AP1S1 (AP complex subunit sigma), Sus scrofa

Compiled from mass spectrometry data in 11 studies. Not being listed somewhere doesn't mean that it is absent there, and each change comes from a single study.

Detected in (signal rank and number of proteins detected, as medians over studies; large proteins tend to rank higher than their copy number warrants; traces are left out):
- pituitary gland	no. 1100 of 6400 (1 study)
- pancreas	no. 1600 of 6500 (2 studies, 1300 to 2000)
- pancreatic ductal organoids	no. 1900 of 8300 (1 study)
- jejunum	no. 1300 of 3500 (1 study)
- ileum	no. 1600 of 3300 (1 study)
- duodenum	no. 1700 of 3500 (1 study)
- kidney	no. 1800 of 3300 (1 study)
- lung	no. 2500 of 6100 (1 study)
- liver	no. 2400 of 5600 (1 study)
- anterior pituitary cells	no. 3000 of 6400 (1 study)
- stomach pylorus	no. 2100 of 3000 (1 study)
- proximal colon	no. 2400 of 3500 (1 study)
- cecum	no. 2500 of 3500 (1 study)
- lung	no. 2800 of 4600 (1 study)
- caudate nucleus	no. 3100 of 5100 (1 study)
- cerebral cortex	no. 3000 of 4600 (1 study)